== Canis lupus HIBCH, 3-hydroxyisobutyryl-CoA hydrolase, mitochondrial [F1PLM8] ==

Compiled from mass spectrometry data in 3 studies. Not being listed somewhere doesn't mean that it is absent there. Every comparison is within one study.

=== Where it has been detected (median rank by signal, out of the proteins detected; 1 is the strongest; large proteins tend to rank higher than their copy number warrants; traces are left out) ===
• mammary tumor	#690 of 2000 (1 study)
• endothelial colony-forming cells	#3200 of 7200 (1 study)

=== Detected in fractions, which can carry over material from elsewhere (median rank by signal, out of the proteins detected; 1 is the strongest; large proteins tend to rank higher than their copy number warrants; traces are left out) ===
• cecum, mucus	#580 of 2700 (1 study)
• proximal colon, mucus	#670 of 3200 (1 study)
• duodenum, mucus	#790 of 3300 (1 study)
• distal colon, mucus	#820 of 3600 (1 study)
• ileum, mucus	#900 of 3100 (1 study)
• jejunum, mucus	#960 of 3500 (1 study)